Title: Sus scrofa TRIP13 Pachytene checkpoint protein 2 homolog

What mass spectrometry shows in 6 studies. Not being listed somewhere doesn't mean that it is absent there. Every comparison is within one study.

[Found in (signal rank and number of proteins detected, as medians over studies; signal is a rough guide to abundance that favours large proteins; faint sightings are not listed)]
anterior pituitary cells [rank 2600 of 6400 (1 study)]
pancreatic ductal organoids [rank 3100 of 8300 (1 study)]
cecum [rank 2100 of 3500 (1 study)]
granulosa cells [rank 2200 of 3700 (2 studies, 2100 to 2300)]

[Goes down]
differentiated vs proliferating, DMD — satellite cells isolated from skeletal muscle of 3-day-old pigs and expanded in culture — quantified only in DMD proliferating (n=4)